## Fatty acids and bile acids in stool from non-IBD human control subjects (reversed-phase LC-MS, negative mode)

Stool from adult control subjects without inflammatory bowel disease was profiled by untargeted liquid chromatography–mass spectrometry. They were recruited alongside Crohn's disease and ulcerative colitis patients in a US clinical cohort and a Dutch validation cohort. This reversed-phase, negative-ion method mainly captures free fatty acids, dicarboxylic acids and bile acids, many of which come from diet or are reshaped by gut bacteria.

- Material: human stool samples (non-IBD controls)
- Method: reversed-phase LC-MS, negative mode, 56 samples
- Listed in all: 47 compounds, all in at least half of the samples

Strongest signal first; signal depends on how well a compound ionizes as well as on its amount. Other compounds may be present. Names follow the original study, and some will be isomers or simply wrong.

| rank | name |
| --- | --- |
| 1 | Deoxycholic acid |
| 2 | Urobilin |
| 3 | Oleic acid |
| 4 | Linoleic acid |
| 5 | Lithocholic acid |
| 6 | 2-Hydroxyhexadecanoic acid |
| 7 | Azelaic acid |
| 8 | Hyodeoxycholic acid or Ursodeoxycholic acid |
| 9 | Phenyllactic acid |
| 10 | alpha-Linolenic acid |
| 11 | Palmitic acid |
| 12 | Stearic acid |
| 13 | Cholic acid |
| 14 | Sebacic acid |
| 15 | Arachidonic acid |
| 16 | 9,10-DiHOME |
| 17 | Brassylic acid |
| 18 | Undecanedioic acid |
| 19 | 12,13-DiHOME |
| 20 | Docosahexaenoic acid |
| 21 | Carnosol |
| 22 | Oleanolic acid |
| 23 | 2-Hydroxymyristic acid |
| 24 | Glycodeoxycholic acid |
| 25 | Tetradecanedioic acid |
| 26 | Maslinic acid |
| 27 | Eicosenoic acid |
| 28 | Dodecanedioic acid |
| 29 | Hexadecanedioic acid |
| 30 | alpha-Muricholic acid |
| 31 | N-Acetyltyrosine |
| 32 | 7-Ketodeoxycholic acid |
| 33 | 4-Hydroxystyrene |
| 34 | Eicosapentaenoic acid |
| 35 | Docosapentaenoic acid |
| 36 | Myristic acid |
| 37 | Palmitoleic acid |
| 38 | Eicosatrienoic acid |
| 39 | 4-Hydroxyphenylacetic acid |
| 40 | Glycolithocholic acid |
| 41 | Taurochenodeoxycholic acid |
| 42 | Taurodeoxycholic acid |
| 43 | Adrenic acid |
| 44 | 13-Docosenoic acid |
| 45 | Glycoursodeoxycholic acid |
| 46 | Nervonic acid |
| 47 | Palmitoylethanolamide |

Deoxycholic acid, a secondary bile acid that gut bacteria make from cholic acid, ranks first, and urobilin, a bacterial breakdown product of bilirubin, ranks second. Plant-derived triterpenes and diterpenes such as oleanolic acid, maslinic acid and carnosol are detected and most likely come from the diet.